# OXP1 (5-oxoprolinase 1) in Arabidopsis thaliana

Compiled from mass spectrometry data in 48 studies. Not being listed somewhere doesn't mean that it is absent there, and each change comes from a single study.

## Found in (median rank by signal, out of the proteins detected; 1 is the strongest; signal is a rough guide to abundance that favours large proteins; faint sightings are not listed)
- leaf epidermis (Arabidopsis thaliana with Fusarium graminearum) [rank 200 of 3600 (1 study)]
- leaf epidermis [rank 250 of 3700 (1 study)]
- cell suspension culture [rank 660 of 4800 (1 study)]
- root [rank 780 of 5700 (6 studies, 250 to 1700)]
- shoot [rank 1100 of 5200 (4 studies, 300 to 2100)]
- seedling [rank 1200 of 4500 (16 studies, middle half 1100 to 1300)]
- cultured cells [rank 1200 of 3500 (3 studies, 360 to 1200)]
- leaf [rank 1200 of 3000 (8 studies, middle half 960 to 1300)]
- whole plant [rank 1600 of 4600 (5 studies, 660 to 2000)]
- seed [rank 2400 of 7800 (1 study)]
- seedling (Arabidopsis thaliana with Actinacidiphila cocklensis) [rank 1400 of 2400 (1 study)]
- mature pollen [rank 1800 of 3700 (1 study)]
- seedling (Arabidopsis thaliana with Actinacidiphila bryophytorum) [rank 1500 of 2400 (1 study)]
- rosette [rank 2200 of 3800 (3 studies, 1100 to 2500)]

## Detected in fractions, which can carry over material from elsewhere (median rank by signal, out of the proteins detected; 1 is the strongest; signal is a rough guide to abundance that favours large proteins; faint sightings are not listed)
- hypocotyl, cytosol [rank 310 of 2900 (1 study)]
- cotyledon, soluble fraction [rank 340 of 1800 (1 study)]
- cell suspension culture, soluble fraction [rank 1600 of 6000 (1 study)]

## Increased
- var1-1 mutant vs wild type, under cold stress at 12 °C, in whole Arabidopsis thaliana plants: 1.5x (n=3)

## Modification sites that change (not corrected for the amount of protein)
- K599 ubiquitination (K-ε-GG) (Q9FIZ7): dexamethasone (10 µM, 6 h, VND7 induction) vs mock, in VND7-VP16-GR line, in 10-day-old Arabidopsis thaliana seedlings: 2.5x lower (n=4)